## ZMO0866 – Cation diffusion facilitator family transporter, Zymomonas mobilis

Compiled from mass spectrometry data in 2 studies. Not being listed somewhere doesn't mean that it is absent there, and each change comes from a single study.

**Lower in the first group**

* minimal vs rich medium, anaerobic, growth phase, in Zymomonas mobilis ZM4 cells grown in minimal medium with glucose vs Zymomonas mobilis ZM4 cells grown in rich medium with glucose: 1.9-fold (n=3)
* 25% hydrolysate vs minimal medium, in Zymomonas mobilis ZM4 cultures grown anaerobically: 1.5-fold (n=3)
* 50% hydrolysate vs minimal medium, in Zymomonas mobilis ZM4 cultures grown anaerobically: 2.1-fold (n=3)
* 100% hydrolysate vs minimal medium, in Zymomonas mobilis ZM4 cultures grown anaerobically: 2.1-fold (n=3)